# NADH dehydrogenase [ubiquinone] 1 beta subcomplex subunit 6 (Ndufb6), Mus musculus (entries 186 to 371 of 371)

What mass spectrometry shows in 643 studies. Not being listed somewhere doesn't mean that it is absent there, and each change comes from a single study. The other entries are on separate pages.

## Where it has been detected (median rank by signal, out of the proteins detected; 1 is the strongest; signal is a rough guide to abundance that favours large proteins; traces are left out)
RAW264.7 cells | no. 2500 of 5300 (3 studies, 1800 to 3000)
embryo head | no. 2900 of 7400 (1 study)
embryo | no. 2500 of 5400 (2 studies, 1400 to 3600)
muscle stem cells | no. 2700 of 5900 (2 studies, 1700 to 3600)
hepatoma cells | no. 3200 of 8600 (1 study)
AML cells | no. 2600 of 5600 (1 study)
lung tumor | no. 2600 of 5500 (1 study)
C2C12 cells | no. 2700 of 6100 (2 studies, 2500 to 3000)
Paneth cells | no. 2400 of 4600 (1 study)
posterior presomitic mesoderm | no. 3100 of 7400 (1 study)
embryonic stem cells | no. 2700 of 5500 (14 studies, middle half 2200 to 3400)
bone marrow monocytes | no. 2400 of 4100 (1 study)
ventral tegmental area | no. 2100 of 3200 (1 study)
alveolar macrophages | no. 2400 of 4000 (1 study)
T cells | no. 3100 of 6800 (2 studies, 2800 to 3400)
alveolar type 2 cells | no. 2300 of 3700 (1 study)
Hepa 1-6 cells | no. 3000 of 6100 (2 studies, 2500 to 3400)
preCFU-E bone marrow progenitors | no. 2500 of 4400 (1 study)
BV-2 cells | no. 3000 of 6200 (3 studies, 1800 to 3300)
fibroblasts | no. 3100 of 6400 (2 studies, 3000 to 3100)
full-grown oocytes | no. 2300 of 3400 (1 study)
Paneth cells (Mus musculus with Salmonella enterica) | no. 2600 of 4600 (1 study)
cultured hippocampal neurons | no. 2600 of 4400 (1 study)
neural retina | no. 3100 of 6200 (2 studies, 2600 to 3700)
Ba/F3 cells | no. 2900 of 5300 (2 studies, 2600 to 3200)
cytotoxic T cells | no. 3200 of 6400 (4 studies, 2900 to 3900)
GT1-7 cells | no. 2500 of 3700 (1 study)
B cells | no. 2800 of 4700 (2 studies, 2400 to 3300)
T-cell blasts | no. 2700 of 4100 (1 study)
spermatogonia | no. 3500 of 7300 (1 study)
spinal cord stem cell cultures | no. 2900 of 4900 (1 study)
gastruloids | no. 3000 of 5000 (1 study)
bone marrow pro/pre-B cells | no. 2700 of 4200 (1 study)
retinal progenitor cells | no. 2900 of 4700 (1 study)
LM3 cells | no. 3200 of 5800 (1 study)
marginal zone B cells | no. 3000 of 4900 (1 study)
splenic marginal zone B cells | no. 3000 of 4900 (1 study)
CD4+ T cells | no. 3600 of 7100 (5 studies, 2500 to 4400)
B16 cells | no. 3300 of 5600 (1 study)
cancer-associated fibroblasts | no. 3300 of 5500 (1 study)
cortical neurons (Mus musculus with West Nile virus) | no. 3100 of 4800 (1 study)
MutuDC cells | no. 3600 of 6400 (1 study)
lymph node T cells | no. 3900 of 7000 (1 study)
IMG microglial cells | no. 4100 of 7700 (2 studies, 4000 to 4200)
immortalized macrophages | no. 3300 of 4900 (1 study)
neocortex | no. 3400 of 5100 (1 study)
preosteoclasts | no. 3700 of 5600 (1 study)
Th17 cells | no. 3800 of 6000 (1 study)
spermatocytes | no. 4200 of 7000 (1 study)
forebrain | no. 4400 of 7600 (1 study)
tenocytes | no. 4000 of 6200 (1 study)
NIH-3T3 cells | no. 4400 of 6800 (2 studies, 4200 to 4600)
lung fibroblasts | no. 4600 of 7100 (1 study)
pluripotent stem cells | no. 4700 of 7000 (1 study)
B16-F10 cells | no. 5100 of 7400 (1 study)

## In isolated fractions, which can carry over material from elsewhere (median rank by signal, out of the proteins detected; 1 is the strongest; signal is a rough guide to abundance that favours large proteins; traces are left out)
brown adipocytes, mitochondria | no. 110 of 3200 (1 study)
heart, integral membranes | no. 92 of 1100 (1 study)
heart, membranes | no. 180 of 3800 (2 studies, 170 to 190)
skeletal muscle, soluble fraction | no. 190 of 3100 (1 study)
kidney tubular epithelial cells, mitochondria | no. 150 of 1400 (1 study)
skeletal muscle, mitochondria | no. 130 of 1000 (1 study)
kidney, integral membranes | no. 180 of 1700 (1 study)
skeletal muscle, integral membranes | no. 140 of 1100 (1 study)
brown adipose tissue, mitochondria | no. 160 of 1100 (6 studies, 120 to 300)
heart, mitochondria | no. 150 of 990 (12 studies, middle half 110 to 170)
hippocampus, P2 membrane fraction | no. 290 of 2900 (1 study)
striatum, synaptosomes | no. 500 of 7800 (1 study)
kidney, mitochondria | no. 230 of 1600 (1 study)
GT1-7 cells, mitochondria | no. 360 of 3400 (1 study)
brain and spinal cord, myelin | no. 410 of 4400 (1 study)
prefrontal cortex, synaptic membranes | no. 340 of 3100 (1 study)
kidney, nuclear extract | no. 530 of 7200 (1 study)
brain, mitochondria | no. 310 of 2400 (3 studies, 270 to 460)
striatum, synaptic mitochondria | no. 220 of 1000 (1 study)
cerebral cortex, synaptosomes | no. 550 of 6400 (2 studies, 480 to 630)
hippocampus, synaptosomes | no. 510 of 4800 (5 studies, 140 to 550)
GT1-7 cells, light organelle pellet | no. 470 of 3500 (1 study)
striatum, synaptic membranes | no. 440 of 2700 (2 studies, 250 to 620)
inferior colliculus, synaptosome-enriched P2 fraction | no. 590 of 4700 (1 study)
hippocampus, autophagic vesicles | no. 370 of 1800 (1 study)
liver, mitochondria | no. 400 of 2000 (4 studies, 250 to 640)
spleen, integral membranes | no. 420 of 2200 (1 study)
cerebellum, synaptic membranes | no. 510 of 3000 (1 study)
brain, myelin | no. 410 of 1600 (1 study)
hippocampus, synaptic membranes | no. 590 of 2900 (1 study)
bone marrow, membranes | no. 1000 of 8500 (1 study)
spinal cord, insoluble fraction | no. 680 of 3800 (1 study)
synaptosomes | no. 530 of 2300 (2 studies, 380 to 670)
intestinal organoids, mitochondria | no. 570 of 2700 (1 study)
retina, membranes | no. 570 of 2600 (2 studies, 170 to 970)
skeletal muscle, insoluble fraction | no. 480 of 1800 (1 study)
cortical neuron soma, soma | no. 910 of 5800 (1 study)
cerebral cortex, synaptoneurosomes | no. 890 of 5500 (2 studies, 590 to 1200)
neocortex, polysomes | no. 540 of 2000 (1 study)
liver, membranes | no. 780 of 3500 (1 study)
brain, membranes | no. 880 of 3900 (3 studies, 210 to 1100)
frontal cortex, synaptosomes | no. 750 of 2800 (1 study)
hepatic stellate cells, membranes | no. 900 of 3900 (1 study)
gastrocnemius muscle, soluble fraction | no. 1100 of 4300 (1 study)
mesothelial cells, membranes | no. 1300 of 6000 (1 study)
liver, nuclear extract | no. 1600 of 6500 (1 study)
liver, cytoplasm | no. 1700 of 6600 (1 study)
small intestinal epithelial cells, membranes | no. 1900 of 6400 (1 study)
lung, nuclear extract | no. 2200 of 7400 (1 study)

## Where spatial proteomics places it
mitochondrion | cortical neurons, liver, E14TG2a cells

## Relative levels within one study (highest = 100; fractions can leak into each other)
heart mitochondria 100, brown adipose tissue mitochondria 24, kidney mitochondria 23, liver mitochondria 13
right ventricle 100, left atrium 52, right atrium 45, left ventricle 25
heart 100, kidney 61, lung 51, liver 44, down to spleen 27
kidney 100, lung 40, spleen 11
heart 100, brain 42, skeletal muscle 37, stomach 33, down to small intestine 2
dorsal spinal cord 100, dorsal root ganglion 35, sciatic nerve 32, paw skin 17
fractions of 4T1 cells: motile vesicles 100, blebbisomes 70, 2800 g pellet 59, large extracellular vesicles 13

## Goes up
biceps femoris muscle of young mice | voluntary wheel running vs sedentary, male mice at ZT4 | 1.6-fold (n=3)
biceps femoris muscle of young mice | voluntary wheel running vs sedentary, female mice at ZT4 | 1.6-fold (n=3)
brain of C57BL/6J mice | 4 weeks vs 1 week of age | 2.3-fold (n=9)
brown adipose tissue of mice | 12 weeks high-fat diet vs chow diet, in wild type | 1.6-fold (n=4)
primary CD4+ T cells from mice transduced with an empty vector | CD3/CD28 activation for 24 h vs non-stimulated, empty vector | 1.5-fold (n=4)
primary CD4+ T cells from mice transduced with an empty vector | CD3/CD28 activation for 48 h vs non-stimulated, empty vector | 1.8-fold (n=4)
mouse embryonic fibroblasts and early iPSC colonies during reprogramming with Yamanaka factors | CYLD-deficient vs wild-type, day 4 of reprogramming | 1.9-fold (n=3)
immortalized mouse macrophages with CRISPR MARCKS knockout | LPS (6 h) vs untreated, in MARCKS knockout cells | 1.8-fold (n=3)
mini-gut organoids grown from mouse Lgr5+ intestinal stem cells in Matrigel | differentiated enterocyte-like state (Wnt inhibition with IWP-2) vs crypt-like state (Wnt stimulation with CHIR99021) | 1.6-fold (n=3)
mini-gut organoids grown in Matrigel from mouse Lgr5+ intestinal stem cells | differentiated (Wnt inhibition, IWP-2) vs crypt-like (Wnt stimulation, CHIR99021) | 1.6-fold (n=3)
kidney of C57BL/6J mice | 4 weeks vs 1 week of age | 3.4-fold (n=10)
mouse kidney medullary (KM) cells | ethanol vs untreated, in Bbs4 knockout cells | quantified only in Bbs4 KO EtOH (n=3)
whole lenses of postnatal day 1 C57BL/6J mice vs whole lenses of embryonic day 15.5 C57BL/6J mice | postnatal day 1 vs embryonic day 15.5, wild type | 1.6-fold (n=3)
whole lenses of postnatal day 30 C57BL/6J mice vs whole lenses of postnatal day 1 C57BL/6J mice | postnatal day 30 vs postnatal day 1, wild type | 1.5-fold (n=3)
liver of female Lal-/- (lysosomal acid lipase-deficient) mice | lanifibranor (30 mg/kg, 21 days) vs vehicle | 2.2-fold (n=4)
quiescent primary lung fibroblasts from mice, grown to confluence in culture | 32 °C vs 37 °C, both in 350 mOsm/l medium | 1.4-fold (n=2)
CD11b-positive microglia isolated from cerebrum of mice | APP NL-G-F knock-in vs wild type, 12 months old | 1.5-fold (n=3)
sorted male germ cells from mouse testis | zygotene vs leptotene spermatocytes | 2.3-fold (n=3)
subcutaneous white adipose tissue of male C57BL/6J mice | cold (5 °C) vs thermoneutral (30 °C), 3 weeks | 4.7-fold (n=5)
white adipose tissue of mice | 5% protein vs 20% protein diet, both high-carbohydrate, wild type | 2.3-fold (n=4)

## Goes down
splenic CD23+ B cells from mice, purified and stimulated in vitro | TLR9 ligand added vs none, in wild-type B cells stimulated with anti-IgM and anti-CD40 | 1.4-fold (n=4)
splenic CD23+ B cells from mice, purified and stimulated in vitro | TLR9 ligand added vs none, in Rock1 knockout B cells stimulated with anti-IgM and anti-CD40 | 1.4-fold (n=4)
brown adipose tissue of adult mice | germline Ucp1 knockout vs wild type | 2-fold (n=8)
mouse C2C12 myoblast cells | Psme3 siRNA vs control luciferase siRNA | 1.5-fold (n=2)
C2C12 mouse myotubes | sorafenib vs DMSO | 1.6-fold (n=3)
EpCAM+ colonic epithelial cells sorted from distal colon of C57BL/6 mice | wild-type C. rodentium-attached cells (6 dpi) vs uninfected | 1.6-fold (n=3)
EpCAM+ colonic epithelial cells sorted from distal colon of C57BL/6 mice | CRM12 C. rodentium-attached cells (6 dpi) vs uninfected | 1.5-fold (n=3)
in vitro activated cytotoxic T lymphocytes from mouse, maintained in IL-2 | Usp30 knockout vs wild type, IL-2 maintained | 6.4-fold (n=4)
in vitro activated cytotoxic T lymphocytes from mouse, maintained in IL-2 | Usp30 knockout vs wild type, both restimulated with anti-CD3 for 4.5 h | 4-fold (n=4)
in vitro activated cytotoxic T lymphocytes from mouse, maintained in IL-2 | Usp30 knockout vs wild type, both restimulated with anti-CD3 for 4.5 h plus cycloheximide | 5.6-fold (n=4)
epiblast-like cells differentiated for 48 h from mouse J1 embryonic stem cells vs naive mouse J1 embryonic stem cells cultured in 2i/LIF | epiblast-like cells (48 h differentiation) vs naive embryonic stem cells, both wild type | 8.7-fold (n=3)
heart mitochondria isolated from 17-week-old mice | Clpp knockout vs wild type | 1.5-fold (n=3)
ultrapure mitochondria isolated from hearts of 11-week-old mice | Ssbp1 knockout vs control | 3.9-fold (n=5)
ultrapure mitochondria isolated from hearts of 17-week-old mice | Ssbp1 knockout vs control | 7.2-fold (n=5)
heart tissue of mice | heterozygous Chchd10 mutant knock-in vs wild type | 3.1-fold (n=4)
Percoll-purified mitochondria from hearts of mice | Polrmt knockout vs control | 5.8-fold (n=9)
Percoll-purified mitochondria from hearts of mice | Tfam knockout vs control | 76-fold (n=2)
Percoll-purified mitochondria from hearts of mice | Mterf4 knockout vs control | 100-fold (n=4)
Percoll-purified mitochondria from hearts of mice | Lrpprc knockout vs control | 3.6-fold (n=3); this study has 2 more such comparisons
heart tissue of mice | Barth syndrome model vs wild type, both given solvent | 2-fold (n=3)
heart of mice fed regular chow or nicotinamide riboside chow | Taz knockout vs wild type, both on regular chow | 2.3-fold (n=6)
left ventricular heart tissue of mice with cardiomyocyte-selective Rhot1/2 deletion or controls | cardiomyocyte Rhot1/2 knockout vs control, at 4 weeks of age | 1.5-fold (n=6)
inguinal white adipose tissue of adult male C57BL/6J mice | high-fat diet-induced obesity vs chow-fed control | quantified only in chow control (n=5)
intestinal epithelial cells isolated from the colon of mice | wild-type Citrobacter rodentium infection vs uninfected | 1.3-fold (n=2)
kidney of adult mice | unilateral ureteral obstruction vs sham operation | 4.7-fold (n=5)
whole lenses of postnatal day 1 C57BL/6J mice | K6W-Ub transgenic vs wild type, at postnatal day 1 | 1.4-fold (n=3)
liver tissue of adult male C57BL/6N mice on a chow diet | IMT vs vehicle, both on a chow diet | 2.8-fold (n=3)
liver tissue of adult male C57BL/6N mice on a high-fat diet | IMT vs vehicle, both on a high-fat diet | 3-fold (n=3)
ultrapure mitochondria isolated from liver of adult male C57BL/6N mice on a chow diet | IMT vs vehicle, both on a chow diet | 3-fold (n=3)
ultrapure mitochondria isolated from liver of adult male C57BL/6N mice on a high-fat diet | IMT vs vehicle, both on a high-fat diet | 3.7-fold (n=3)
liver of mice | advanced NASH (fibrotic) vs normal | 1.7-fold (n=8)
liver of mice | liver-specific Lonp1 knockout vs wild type | 1.9-fold (n=3)
cytoplasmic fraction of livers from 3-month-old C57BL/6 mice | hepatocyte-specific Atg7 knockout vs control | 1.6-fold
lung tissue of mice | bleomycin-induced fibrosis at day 28 vs healthy day 0 | 3.7-fold (n=4)
right ventricle of mice | Pkp2 conditional knockout vs control | 2.6-fold (n=5)
sorted male germ cells from mouse testis | round spermatids vs late diplotene spermatocytes | 1.7-fold (n=3)
skeletal muscle of C57BL/6N mice | CAG-TFAM overexpression vs control | 3-fold (n=4)
striatum of 30-week-old male mice | PolgA mtDNA mutator vs wild type, both sedentary | 1.3-fold (n=4)
superior mesenteric artery of 14-week-old mice | smooth muscle-specific LRP1 knockout vs wild type | 3.6-fold (n=4)
visceral white adipose tissue of adult male C57BL/6 mice | high-fat diet vs control diet | 1.7-fold (n=6)

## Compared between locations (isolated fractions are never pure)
extracellular vesicles from mouse 4T1 breast cancer cells | MoVes vs large EVs | 6.6-fold higher (n=3)
Mus musculus | isolated brain endothelial cells vs full brain tissue | 1.8-fold lower (n=4)
Mus musculus | GFP-positive interneurons vs GFP-negative cells, both sham | 3.6-fold higher (n=6)
Mus musculus | dorsal spinal cord vs dorsal root ganglia | 2.9-fold higher (n=6)
Mus musculus mitochondria | heart vs brown adipose tissue | 4.3-fold higher (n=5)
Mus musculus | heart vs skeletal muscle | 2.3-fold higher (n=4)
Mus musculus | kidney vs brain | 1.5-fold higher (n=2)
Mus musculus nuclear extract | kidney vs liver, ZT4 | 4.7-fold higher (n=3)
Mus musculus nuclear extract | kidney vs liver, ZT7 | 5.2-fold higher (n=3)
Mus musculus mitochondria | liver vs heart | 8-fold lower (n=5)
Mus musculus | lung vs kidney | 2.9-fold lower (n=3)
Mus musculus nuclear extract | lung vs liver, ZT7 | 1.8-fold higher (n=3)
Mus musculus nuclear extract | lung vs liver, ZT10 | 3.6-fold lower (n=3)
heart tissue of mice | right atrium vs right ventricle | 2.2-fold lower (n=3)